**CEP290, centrosomal protein 290 in Sus scrofa**

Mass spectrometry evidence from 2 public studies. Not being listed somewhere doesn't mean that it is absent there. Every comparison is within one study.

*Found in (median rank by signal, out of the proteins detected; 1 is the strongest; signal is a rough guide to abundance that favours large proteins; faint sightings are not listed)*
  longissimus dorsi muscle — rank 1300 of 5100 (1 study)
  granulosa cells — rank 2200 of 4300 (1 study)

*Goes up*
  6 months vs 0 months old, large-body Lijiang pigs — longissimus dorsi muscle of large-body Lijiang pigs — 3.3-fold (n=3)
  6 months vs 0 months old, small-body Lijiang pigs — longissimus dorsi muscle of small-body Lijiang pigs — 2.8-fold (n=3)